# Proteins in a membrane-enriched fraction of human MRC-5 lung fibroblasts (rows 1–347 of 2781)

MRC-5 is a normal human embryonic lung fibroblast line, used here as a non-tumour reference for rhabdomyosarcoma surface-protein profiling. Membranes were enriched by sonication in hypotonic buffer, differential centrifugation, and washes in calcium, high salt and carbonate. Proteins were then identified and quantified by label-free mass spectrometry.

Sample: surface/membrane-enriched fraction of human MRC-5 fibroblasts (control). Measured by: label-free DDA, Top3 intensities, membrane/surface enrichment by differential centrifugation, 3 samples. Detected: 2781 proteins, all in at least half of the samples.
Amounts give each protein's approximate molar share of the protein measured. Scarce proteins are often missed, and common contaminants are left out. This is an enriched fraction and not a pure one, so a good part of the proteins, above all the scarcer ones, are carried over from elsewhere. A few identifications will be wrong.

| Gene name | Protein id | Protein name | Abundance (%) |
| --- | --- | --- | --- |
| TUBA1B | P68363 | Tubulin alpha-1B chain | 5 |
| TUBB4B | P68371 | Tubulin beta-4B chain | 3.7 |
| TUBB | P07437 | Tubulin beta chain | 2.9 |
| ANXA2 | P07355 | Annexin A2 | 2.4 |
| ACTG1 | P63261 | Actin, cytoplasmic 2 | 2.2 |
| CKAP4 | Q07065 | Cytoskeleton-associated protein 4 | 1.7 |
| VIM | P08670 | Vimentin | 1.5 |
| LRRC59 | Q96AG4 | Leucine-rich repeat-containing protein 59 | 1.1 |
| H4C1 | P62805 | Histone H4 | 0.93 |
| CD44 | P16070 | CD44 antigen | 0.91 |
| ITGB1 | P05556 | Integrin beta-1 | 0.88 |
| RPS27A/UBB/UBC | P62979 | Ubiquitin-ribosomal protein eS31 fusion protein | 0.86 |
| EEF1A1/EEF1A1P5 | P68104 | Elongation factor 1-alpha 1 | 0.83 |
| CLTC | Q00610 | Clathrin heavy chain 1 | 0.82 |
| H2AC18/H2AC20 | Q6FI13 | Histone H2A type 2-A | 0.74 |
| RTN4 | Q9NQC3 | Reticulon-4 | 0.73 |
| H2BC14/H2BC15/H2BC9/… | Q99879 | Histone H2B type 1-M | 0.65 |
| CAV1 | Q03135 | Caveolin-1 | 0.64 |
| RAB7A | P51149 | Ras-related protein Rab-7a | 0.64 |
| MYH9 | P35579 | Myosin-9 | 0.61 |
| SLC38A2 | Q96QD8 | Sodium-coupled neutral amino acid symporter 2 | 0.59 |
| RAB1B | Q9H0U4 | Ras-related protein Rab-1B | 0.58 |
| NT5E | P21589 | 5'-nucleotidase | 0.57 |
| CANX | P27824 | Calnexin | 0.54 |
| TUBA1C | Q9BQE3 | Tubulin alpha-1C chain | 0.53 |
| SLC2A1 | P11166 | Solute carrier family 2, facilitated glucose transporter member 1 | 0.52 |
| HSP90AB1 | P08238 | Heat shock protein HSP 90-beta | 0.52 |
| MVP | Q14764 | Major vault protein | 0.49 |
| RAB14 | P61106 | Ras-related protein Rab-14 | 0.48 |
| LGALS1 | P09382 | Galectin-1 | 0.47 |
| GNAI2 | P04899 | Guanine nucleotide-binding protein G(i) subunit alpha-2 | 0.46 |
| RAB1A | P62820 | Ras-related protein Rab-1A | 0.43 |
| ANXA6 | P08133 | Annexin A6 | 0.43 |
| CD81 | P60033 | CD81 antigen | 0.42 |
| ACTC1/ACTA2/ACTG2 | P68032 | Actin, alpha cardiac muscle 1 | 0.42 |
| RPL21 | P46778 | Large ribosomal subunit protein eL21 | 0.41 |
| TUBB6 | Q9BUF5 | Tubulin beta-6 chain | 0.41 |
| RPN1 | P04843 | Dolichyl-diphosphooligosaccharide--protein glycosyltransferase subunit 1 | 0.41 |
| CYB5R3 | P00387 | NADH-cytochrome b5 reductase 3 | 0.4 |
| ANXA5 | P08758 | Annexin A5 | 0.4 |
| SEC22B | O75396 | Vesicle-trafficking protein SEC22b | 0.39 |
| RRBP1 | Q9P2E9 | Ribosome-binding protein 1 | 0.39 |
| MYOF | Q9NZM1 | Myoferlin | 0.38 |
| RAB5C | P51148 | Ras-related protein Rab-5C | 0.38 |
| RPL4 | P36578 | Large ribosomal subunit protein uL4 | 0.37 |
| TUBA1A | Q71U36 | Tubulin alpha-1A chain | 0.35 |
| SLC3A2 | P08195 | Amino acid transporter heavy chain SLC3A2 | 0.35 |
| DDOST | P39656 | Dolichyl-diphosphooligosaccharide--protein glycosyltransferase 48 kDa subunit | 0.34 |
| CTNNA1 | P35221 | Catenin alpha-1 | 0.34 |
| RPL7 | P18124 | Large ribosomal subunit protein uL30 | 0.34 |
| VAMP2 | P63027 | Vesicle-associated membrane protein 2 | 0.33 |
| GAPDH | P04406 | Glyceraldehyde-3-phosphate dehydrogenase | 0.31 |
| ATP2B1 | P20020 | Plasma membrane calcium-transporting ATPase 1 | 0.3 |
| SCAMP3 | O14828 | Secretory carrier-associated membrane protein 3 | 0.29 |
| VDAC2 | P45880 | Non-selective voltage-gated ion channel VDAC2 | 0.28 |
| ATP1A1 | P05023 | Sodium/potassium-transporting ATPase subunit alpha-1 | 0.28 |
| RPN2 | P04844 | Dolichyl-diphosphooligosaccharide--protein glycosyltransferase subunit 2 | 0.27 |
| HSPA8 | P11142 | Heat shock cognate 71 kDa protein | 0.26 |
| VDAC1 | P21796 | Non-selective voltage-gated ion channel VDAC1 | 0.25 |
| RPL13 | P26373 | Large ribosomal subunit protein eL13 | 0.25 |
| ATP2B4 | P23634 | Plasma membrane calcium-transporting ATPase 4 | 0.25 |
| RPL8 | P62917 | Large ribosomal subunit protein uL2 | 0.25 |
| GNB1 | P62873 | Guanine nucleotide-binding protein G(I)/G(S)/G(T) subunit beta-1 | 0.24 |
| RPS8 | P62241 | Small ribosomal subunit protein eS8 | 0.24 |
| STOM | P27105 | Stomatin | 0.24 |
| RPL7A | P62424 | Large ribosomal subunit protein eL8 | 0.24 |
| SURF4 | O15260 | Surfeit locus protein 4 | 0.24 |
| HSPA5 | P11021 | Endoplasmic reticulum chaperone BiP | 0.24 |
| ANXA1 | P04083 | Annexin A1 | 0.23 |
| TMED9 | Q9BVK6 | Transmembrane emp24 domain-containing protein 9 | 0.23 |
| RPL18 | Q07020 | Large ribosomal subunit protein eL18 | 0.22 |
| RPLP0/RPLP0P6 | P05388 | Large ribosomal subunit protein uL10 | 0.22 |
| TMED10 | P49755 | Transmembrane emp24 domain-containing protein 10 | 0.22 |
| VAMP3 | Q15836 | Vesicle-associated membrane protein 3 | 0.22 |
| LAMP1 | P11279 | Lysosome-associated membrane glycoprotein 1 | 0.22 |
| GLG1 | Q92896 | Golgi apparatus protein 1 | 0.22 |
| SQSTM1 | Q13501 | Sequestosome-1 | 0.21 |
| RPS6 | P62753 | Small ribosomal subunit protein eS6 | 0.21 |
| SDCBP | O00560 | Syntenin-1 | 0.21 |
| TUBB4A | P04350 | Tubulin beta-4A chain | 0.21 |
| TFRC | P02786 | Transferrin receptor protein 1 | 0.21 |
| ITGA3 | P26006 | Integrin alpha-3 | 0.21 |
| RPL6 | Q02878 | Large ribosomal subunit protein eL6 | 0.21 |
| H3C15 | Q71DI3 | Histone H3.2 | 0.21 |
| ACSL3 | O95573 | Fatty acid CoA ligase Acsl3 | 0.2 |
| ITGA2 | P17301 | Integrin alpha-2 | 0.2 |
| SCARB2 | Q14108 | Lysosome membrane protein 2 | 0.19 |
| LAPTM4A | Q15012 | Lysosomal-associated transmembrane protein 4A | 0.19 |
| RAB2A | P61019 | Ras-related protein Rab-2A | 0.19 |
| RPS5 | P46782 | Small ribosomal subunit protein uS7 | 0.19 |
| NCEH1 | Q6PIU2 | Neutral cholesterol ester hydrolase 1 | 0.19 |
| ESYT1 | Q9BSJ8 | Extended synaptotagmin-1 | 0.19 |
| RAB6A | P20340 | Ras-related protein Rab-6A | 0.18 |
| RPL3 | P39023 | Large ribosomal subunit protein uL3 | 0.18 |
| CAVIN1 | Q6NZI2 | Caveolae-associated protein 1 | 0.18 |
| ATP2A2 | P16615 | Sarcoplasmic/endoplasmic reticulum calcium ATPase 2 | 0.17 |
| BASP1 | P80723 | Brain acid soluble protein 1 | 0.17 |
| RPL10A | P62906 | Large ribosomal subunit protein uL1 | 0.17 |
| RPS18 | P62269 | Small ribosomal subunit protein uS13 | 0.17 |
| PTTG1IP | P53801 | Pituitary tumor-transforming gene 1 protein-interacting protein | 0.17 |
| RPL24 | P83731 | Large ribosomal subunit protein eL24 | 0.17 |
| GNB2 | P62879 | Guanine nucleotide-binding protein G(I)/G(S)/G(T) subunit beta-2 | 0.17 |
| RPL27A | P46776 | Large ribosomal subunit protein uL15 | 0.17 |
| FTH1 | P02794 | Ferritin heavy chain | 0.17 |
| FLNA | P21333 | Filamin-A | 0.17 |
| ADAM9 | Q13443 | Disintegrin and metalloproteinase domain-containing protein 9 | 0.16 |
| HLA-A | P04439 | HLA class I histocompatibility antigen, A alpha chain | 0.16 |
| GALNT2 | Q10471 | Polypeptide N-acetylgalactosaminyltransferase 2 | 0.16 |
| FTL | P02792 | Ferritin light chain | 0.16 |
| MYO1C | O00159 | Unconventional myosin-Ic | 0.16 |
| CD63 | P08962 | CD63 antigen | 0.16 |
| VAT1 | Q99536 | Synaptic vesicle membrane protein VAT-1 homolog | 0.15 |
| RAP1B/RAP1BL | P61224 | Ras-related protein Rap-1b | 0.15 |
| TUBB3 | Q13509 | Tubulin beta-3 chain | 0.15 |
| PLIN3 | O60664 | Perilipin-3 | 0.15 |
| CAVIN2 | O95810 | Caveolae-associated protein 2 | 0.15 |
| RAC1 | P63000 | Ras-related C3 botulinum toxin substrate 1 | 0.15 |
| CYB5B | O43169 | Cytochrome b5 type B | 0.14 |
| SSR3 | Q9UNL2 | Translocon-associated protein subunit gamma | 0.14 |
| PCDHGC3 | Q9UN70 | Protocadherin gamma-C3 | 0.14 |
| RPS9 | P46781 | Small ribosomal subunit protein uS4 | 0.14 |
| TMEM109 | Q9BVC6 | Voltage-gated monoatomic cation channel TMEM109 | 0.14 |
| RPL18A | Q02543 | Large ribosomal subunit protein eL20 | 0.14 |
| ITM2B | Q9Y287 | Integral membrane protein 2B | 0.14 |
| SERPINH1 | P50454 | Serpin H1 | 0.14 |
| HSP90B1 | P14625 | Endoplasmin | 0.13 |
| F3 | P13726 | Tissue factor | 0.13 |
| STX12 | Q86Y82 | Syntaxin-12 | 0.13 |
| RPL10 | P27635 | Large ribosomal subunit protein uL16 | 0.13 |
| RPS3 | P23396 | Small ribosomal subunit protein uS3 | 0.13 |
| HNRNPM | P52272 | Heterogeneous nuclear ribonucleoprotein M | 0.13 |
| TUBB2B | Q9BVA1 | Tubulin beta-2B chain | 0.13 |
| SEC61G | P60059 | Protein transport protein Sec61 subunit gamma | 0.13 |
| FLOT1 | O75955 | Flotillin-1 | 0.13 |
| LPAR1 | Q92633 | Lysophosphatidic acid receptor 1 | 0.13 |
| ARL6IP5 | O75915 | PRA1 family protein 3 | 0.13 |
| ACTB | P60709 | Actin, cytoplasmic 1 | 0.13 |
| HSP90AA1 | P07900 | Heat shock protein HSP 90-alpha | 0.13 |
| HSPB1 | P04792 | Heat shock protein beta-1 | 0.12 |
| IFITM3 | Q01628 | Interferon-induced transmembrane protein 3 | 0.12 |
| NGFR | P08138 | Tumor necrosis factor receptor superfamily member 16 | 0.12 |
| RPS3A | P61247 | Small ribosomal subunit protein eS1 | 0.12 |
| SSR4 | P51571 | Translocon-associated protein subunit delta | 0.12 |
| FAM3C | Q92520 | Protein FAM3C | 0.12 |
| ERGIC1 | Q969X5 | Endoplasmic reticulum-Golgi intermediate compartment protein 1 | 0.12 |
| MXRA8 | Q9BRK3 | Matrix remodeling-associated protein 8 | 0.12 |
| RPL23 | P62829 | Large ribosomal subunit protein uL14 | 0.12 |
| RPS11 | P62280 | Small ribosomal subunit protein uS17 | 0.12 |
| TMEM165 | Q9HC07 | Putative divalent cation/proton antiporter TMEM165 | 0.12 |
| DAD1 | P61803 | Dolichyl-diphosphooligosaccharide--protein glycosyltransferase subunit DAD1 | 0.12 |
| ALCAM | Q13740 | CD166 antigen | 0.12 |
| DYSF | O75923 | Dysferlin | 0.12 |
| M6PR | P20645 | Cation-dependent mannose-6-phosphate receptor | 0.12 |
| ATP1B3 | P54709 | Sodium/potassium-transporting ATPase subunit beta-3 | 0.12 |
| HNRNPU | Q00839 | Heterogeneous nuclear ribonucleoprotein U | 0.12 |
| ECE1 | P42892 | Endothelin-converting enzyme 1 | 0.11 |
| OSTC | Q9NRP0 | Oligosaccharyltransferase complex subunit OSTC | 0.11 |
| PPIA | P62937 | Peptidyl-prolyl cis-trans isomerase A | 0.11 |
| RPS2 | P15880 | Small ribosomal subunit protein uS5 | 0.11 |
| MYADM | Q96S97 | Myeloid-associated differentiation marker | 0.11 |
| LMAN1 | P49257 | Protein ERGIC-53 | 0.11 |
| RPS4X | P62701 | Small ribosomal subunit protein eS4, X isoform | 0.11 |
| IKBIP | Q70UQ0 | Inhibitor of nuclear factor kappa-B kinase-interacting protein | 0.11 |
| LMAN2 | Q12907 | Vesicular integral-membrane protein VIP36 | 0.11 |
| SRPRB | Q9Y5M8 | Signal recognition particle receptor subunit beta | 0.11 |
| LAMTOR1 | Q6IAA8 | Ragulator complex protein LAMTOR1 | 0.11 |
| HNRNPC | P07910 | Heterogeneous nuclear ribonucleoproteins C1/C2 | 0.11 |
| NSDHL | Q15738 | Sterol-4-alpha-carboxylate 3-dehydrogenase, decarboxylating | 0.11 |
| STX7 | O15400 | Syntaxin-7 | 0.11 |
| CLINT1 | Q14677 | Clathrin interactor 1 | 0.11 |
| SCAMP2 | O15127 | Secretory carrier-associated membrane protein 2 | 0.11 |
| THBS1 | P07996 | Thrombospondin-1 | 0.11 |
| RPL13A | P40429 | Large ribosomal subunit protein uL13 | 0.1 |
| RHOA | P61586 | Transforming protein RhoA | 0.1 |
| ITGA7 | Q13683 | Integrin alpha-7 | 0.1 |
| NPTN | Q9Y639 | Neuroplastin | 0.1 |
| HSD17B12 | Q53GQ0 | Very-long-chain 3-oxoacyl-CoA reductase | 0.1 |
| IL6ST | P40189 | Interleukin-6 receptor subunit beta | 0.1 |
| EPHA2 | P29317 | Ephrin type-A receptor 2 | 0.1 |
| ITM2C | Q9NQX7 | Integral membrane protein 2C | 0.1 |
| TLN1 | Q9Y490 | Talin-1 | 0.1 |
| RPL36 | Q9Y3U8 | Large ribosomal subunit protein eL36 | 0.1 |
| SLC25A3 | Q00325 | Solute carrier family 25 member 3 | 0.099 |
| PODXL | O00592 | Podocalyxin | 0.099 |
| SLC2A3 | P11169 | Solute carrier family 2, facilitated glucose transporter member 3 | 0.099 |
| RPS7 | P62081 | Small ribosomal subunit protein eS7 | 0.098 |
| RPL5 | P46777 | Large ribosomal subunit protein uL18 | 0.098 |
| BCAP31 | P51572 | B-cell receptor-associated protein 31 | 0.097 |
| STING1 | Q86WV6 | Stimulator of interferon genes protein | 0.097 |
| RPL12 | P30050 | Large ribosomal subunit protein uL11 | 0.097 |
| MFGE8 | Q08431 | Lactadherin | 0.097 |
| SLC1A5 | Q15758 | Neutral amino acid transporter B(0) | 0.095 |
| RPS17 | P08708 | Small ribosomal subunit protein eS17 | 0.095 |
| CALM3/CALM2/CALM1 | P0DP25 | Calmodulin-3 | 0.095 |
| CAVIN3 | Q969G5 | Caveolae-associated protein 3 | 0.094 |
| HMOX2 | P30519 | Heme oxygenase 2 | 0.094 |
| RPL28 | P46779 | Large ribosomal subunit protein eL28 | 0.094 |
| VAMP5 | O95183 | Vesicle-associated membrane protein 5 | 0.092 |
| PHB2 | Q99623 | Prohibitin-2 | 0.092 |
| PKM | P14618 | Pyruvate kinase PKM | 0.092 |
| RPL27 | P61353 | Large ribosomal subunit protein eL27 | 0.092 |
| FLOT2 | Q14254 | Flotillin-2 | 0.091 |
| BSG | P35613 | Basigin | 0.091 |
| SPTBN1 | Q01082 | Spectrin beta chain, non-erythrocytic 1 | 0.091 |
| LRP10 | Q7Z4F1 | Low-density lipoprotein receptor-related protein 10 | 0.091 |
| RAB10 | P61026 | Ras-related protein Rab-10 | 0.09 |
| SLC25A5 | P05141 | ADP/ATP translocase 2 | 0.09 |
| MTDH | Q86UE4 | Protein LYRIC | 0.089 |
| RPSA | P08865 | Small ribosomal subunit protein uS2 | 0.088 |
| TUBB2A | Q13885 | Tubulin beta-2A chain | 0.088 |
| ITGA5 | P08648 | Integrin alpha-5 | 0.088 |
| EHD2 | Q9NZN4 | EH domain-containing protein 2 | 0.087 |
| MSN | P26038 | Moesin | 0.087 |
| SEC61A1 | P61619 | Protein transport protein Sec61 subunit alpha isoform 1 | 0.087 |
| TTYH3 | Q9C0H2 | Protein tweety homolog 3 | 0.086 |
| ATP5F1A | P25705 | ATP synthase F(1) complex subunit alpha, mitochondrial | 0.086 |
| MMP14 | P50281 | Matrix metalloproteinase-14 | 0.085 |
| MRC2 | Q9UBG0 | C-type mannose receptor 2 | 0.085 |
| ARL8B | Q9NVJ2 | ADP-ribosylation factor-like protein 8B | 0.085 |
| RPS16 | P62249 | Small ribosomal subunit protein uS9 | 0.084 |
| RPS13 | P62277 | Small ribosomal subunit protein uS15 | 0.084 |
| CALR | P27797 | Calreticulin | 0.084 |
| MAN2A1 | Q16706 | Alpha-mannosidase 2 | 0.084 |
| PRAF2 | O60831 | PRA1 family protein 2 | 0.084 |
| PTGS1 | P23219 | Prostaglandin G/H synthase 1 | 0.083 |
| SLC25A6 | P12236 | ADP/ATP translocase 3 | 0.082 |
| ATP5PB | P24539 | ATP synthase peripheral stalk subunit b, mitochondrial | 0.082 |
| STEAP3 | Q658P3 | Metalloreductase STEAP3 | 0.08 |
| TRIM72 | Q6ZMU5 | Tripartite motif-containing protein 72 | 0.08 |
| DES | P17661 | Desmin | 0.08 |
| GJA1 | P17302 | Gap junction alpha-1 protein | 0.08 |
| ITGAV | P06756 | Integrin alpha-V | 0.08 |
| PDIA3 | P30101 | Protein disulfide-isomerase A3 | 0.079 |
| GOLT1B | Q9Y3E0 | Vesicle transport protein GOT1B | 0.079 |
| ASPH | Q12797 | Aspartyl/asparaginyl beta-hydroxylase | 0.078 |
| RPL17 | P18621 | Large ribosomal subunit protein uL22 | 0.078 |
| APMAP | Q9HDC9 | Adipocyte plasma membrane-associated protein | 0.078 |
| TMEM43 | Q9BTV4 | Transmembrane protein 43 | 0.078 |
| RAB5A | P20339 | Ras-related protein Rab-5A | 0.078 |
| NCAM1 | P13591 | Neural cell adhesion molecule 1 | 0.078 |
| ALPL | P05186 | Alkaline phosphatase, tissue-nonspecific isozyme | 0.077 |
| EPB41L2 | O43491 | Band 4.1-like protein 2 | 0.077 |
| DCBLD2 | Q96PD2 | Discoidin, CUB and LCCL domain-containing protein 2 | 0.076 |
| LMNA | P02545 | Prelamin-A/C | 0.076 |
| STX6 | O43752 | Syntaxin-6 | 0.076 |
| TMEM59 | Q9BXS4 | Transmembrane protein 59 | 0.075 |
| RAB5B | P61020 | Ras-related protein Rab-5B | 0.075 |
| ADAM12 | O43184 | Disintegrin and metalloproteinase domain-containing protein 12 | 0.075 |
| MATR3 | P43243 | Matrin-3 | 0.074 |
| NES | P48681 | Nestin | 0.074 |
| PLXNB2 | O15031 | Plexin-B2 | 0.074 |
| FN1 | P02751 | Fibronectin | 0.074 |
| SCAMP1 | O15126 | Secretory carrier-associated membrane protein 1 | 0.074 |
| RPS24 | P62847 | Small ribosomal subunit protein eS24 | 0.073 |
| CDC42 | P60953 | Cell division control protein 42 homolog | 0.072 |
| RPL11 | P62913 | Large ribosomal subunit protein uL5 | 0.072 |
| RAB18 | Q9NP72 | Ras-related protein Rab-18 | 0.071 |
| RPL14 | P50914 | Large ribosomal subunit protein eL14 | 0.071 |
| CRIM1 | Q9NZV1 | Cysteine-rich motor neuron 1 protein | 0.071 |
| NDFIP1 | Q9BT67 | NEDD4 family-interacting protein 1 | 0.071 |
| PBXIP1 | Q96AQ6 | Pre-B-cell leukemia transcription factor-interacting protein 1 | 0.07 |
| STOML2 | Q9UJZ1 | Stomatin-like protein 2, mitochondrial | 0.07 |
| PLEC | Q15149 | Plectin | 0.07 |
| EGFR | P00533 | Epidermal growth factor receptor | 0.069 |
| AHNAK | Q09666 | Neuroblast differentiation-associated protein AHNAK | 0.069 |
| ENG | P17813 | Endoglin | 0.069 |
| TM9SF3 | Q9HD45 | Transmembrane 9 superfamily member 3 | 0.069 |
| RRAS | P10301 | Ras-related protein R-Ras | 0.068 |
| ANPEP | P15144 | Aminopeptidase N | 0.068 |
| ERLIN1 | O75477 | Erlin-1 | 0.068 |
| ERLIN2 | O94905 | Erlin-2 | 0.067 |
| IQGAP1 | P46940 | Ras GTPase-activating-like protein IQGAP1 | 0.066 |
| RPL19 | P84098 | Large ribosomal subunit protein eL19 | 0.066 |
| PLXNA1 | Q9UIW2 | Plexin-A1 | 0.066 |
| COPA | P53621 | Coatomer subunit alpha | 0.065 |
| TMEM33 | P57088 | Transmembrane protein 33 | 0.064 |
| RER1 | O15258 | Protein RER1 | 0.064 |
| COMT | P21964 | Catechol O-methyltransferase | 0.064 |
| LRP1 | Q07954 | Prolow-density lipoprotein receptor-related protein 1 | 0.063 |
| GNG12 | Q9UBI6 | Guanine nucleotide-binding protein G(I)/G(S)/G(O) subunit gamma-12 | 0.063 |
| PHB1 | P35232 | Prohibitin 1 | 0.063 |
| ITGA6 | P23229 | Integrin alpha-6 | 0.062 |
| RPS20 | P60866 | Small ribosomal subunit protein uS10 | 0.062 |
| MME | P08473 | Neprilysin | 0.062 |
| RAB11B/RAB11A | Q15907 | Ras-related protein Rab-11B | 0.062 |
| EIF4A1 | P60842 | Eukaryotic initiation factor 4A-I | 0.062 |
| PPIB | P23284 | Peptidyl-prolyl cis-trans isomerase B | 0.061 |
| FLNC | Q14315 | Filamin-C | 0.06 |
| UGCG | Q16739 | Ceramide glucosyltransferase | 0.06 |
| STT3A | P46977 | Dolichyl-diphosphooligosaccharide--protein glycosyltransferase subunit STT3A | 0.06 |
| SSR1 | P43307 | Translocon-associated protein subunit alpha | 0.06 |
| CD9 | P21926 | CD9 antigen | 0.06 |
| TMED7 | Q9Y3B3 | Transmembrane emp24 domain-containing protein 7 | 0.059 |
| CPD | O75976 | Carboxypeptidase D | 0.059 |
| SPCS2 | Q15005 | Signal peptidase complex subunit 2 | 0.059 |
| NCSTN | Q92542 | Nicastrin | 0.059 |
| GPX8 | Q8TED1 | Probable glutathione peroxidase 8 | 0.059 |
| MT-CO2 | P00403 | Cytochrome c oxidase subunit 2 | 0.058 |
| NRP1 | O14786 | Neuropilin-1 | 0.058 |
| GYS1 | P13807 | Glycogen [starch] synthase, muscle | 0.057 |
| PFN1 | P07737 | Profilin-1 | 0.057 |
| PDCD6IP | Q8WUM4 | Programmed cell death 6-interacting protein | 0.057 |
| ATL3 | Q6DD88 | Atlastin-3 | 0.057 |
| EIF4A3 | P38919 | Eukaryotic initiation factor 4A-III | 0.057 |
| RALA | P11233 | Ras-related protein Ral-A | 0.057 |
| CTNNB1 | P35222 | Catenin beta-1 | 0.057 |
| PI4K2A | Q9BTU6 | Phosphatidylinositol 4-kinase type 2-alpha | 0.056 |
| MYO1B | O43795 | Unconventional myosin-Ib | 0.056 |
| HM13 | Q8TCT9 | Signal peptide peptidase | 0.056 |
| RPL30 | P62888 | Large ribosomal subunit protein eL30 | 0.056 |
| IGF2R | P11717 | Cation-independent mannose-6-phosphate receptor | 0.056 |
| RAB21 | Q9UL25 | Ras-related protein Rab-21 | 0.056 |
| PDGFRB | P09619 | Platelet-derived growth factor receptor beta | 0.056 |
| NPM1 | P06748 | Nucleophosmin | 0.055 |
| RAB8A | P61006 | Ras-related protein Rab-8A | 0.055 |
| ADAM10 | O14672 | Disintegrin and metalloproteinase domain-containing protein 10 | 0.055 |
| SND1 | Q7KZF4 | Staphylococcal nuclease domain-containing protein 1 | 0.055 |
| RPS19 | P39019 | Small ribosomal subunit protein eS19 | 0.055 |
| POR | P16435 | NADPH--cytochrome P450 reductase | 0.055 |
| GNA11 | P29992 | Guanine nucleotide-binding protein subunit alpha-11 | 0.054 |
| EEF1G | P26641 | Elongation factor 1-gamma | 0.054 |
| TMX3 | Q96JJ7 | Protein disulfide-isomerase TMX3 | 0.054 |
| SCAMP4 | Q969E2 | Secretory carrier-associated membrane protein 4 | 0.054 |
| ATP6V0D1 | P61421 | V-type proton ATPase subunit d 1 | 0.054 |
| AXL | P30530 | Tyrosine-protein kinase receptor UFO | 0.054 |
| RFTN1 | Q14699 | Raftlin | 0.054 |
| RPL34 | P49207 | Large ribosomal subunit protein eL34 | 0.053 |
| GPC1 | P35052 | Glypican-1 | 0.053 |
| CFL1 | P23528 | Cofilin-1 | 0.053 |
| RPL26 | P61254 | Large ribosomal subunit protein uL24 | 0.053 |
| GANAB | Q14697 | Neutral alpha-glucosidase AB | 0.053 |
| CD59 | P13987 | CD59 glycoprotein | 0.053 |
| GOLIM4 | O00461 | Golgi integral membrane protein 4 | 0.052 |
| CTSD | P07339 | Cathepsin D | 0.052 |
| CSPG4 | Q6UVK1 | Chondroitin sulfate proteoglycan 4 | 0.052 |
| HLA-C | P10321 | HLA class I histocompatibility antigen, C alpha chain | 0.052 |
| FADS2 | O95864 | Acyl-CoA 6-desaturase | 0.052 |
| MYH14 | Q7Z406 | Myosin-14 | 0.051 |
| HNRNPH1 | P31943 | Heterogeneous nuclear ribonucleoprotein H | 0.051 |
| LGALS3 | P17931 | Galectin-3 | 0.051 |
| ILVBL | A1L0T0 | 2-hydroxyacyl-CoA lyase 2 | 0.051 |
| DDRGK1 | Q96HY6 | DDRGK domain-containing protein 1 | 0.051 |
| SLC12A4 | Q9UP95 | Solute carrier family 12 member 4 | 0.051 |
| PGRMC2 | O15173 | Membrane-associated progesterone receptor component 2 | 0.05 |
| TMEM106B | Q9NUM4 | Transmembrane protein 106B | 0.05 |
| RPL9 | P32969 | Large ribosomal subunit protein uL6 | 0.05 |
| PTK7 | Q13308 | Inactive tyrosine-protein kinase 7 | 0.05 |

Alongside cytoskeletal proteins, several plasma membrane markers are prominent, including CD44, integrin beta-1, caveolin-1, the ecto-5'-nucleotidase CD73 (NT5E) and the glucose transporter GLUT1. Endoplasmic reticulum proteins such as CKAP4, reticulon-4, calnexin and the oligosaccharyltransferase subunits are also abundant, so this is a crude membrane fraction rather than pure plasma membrane.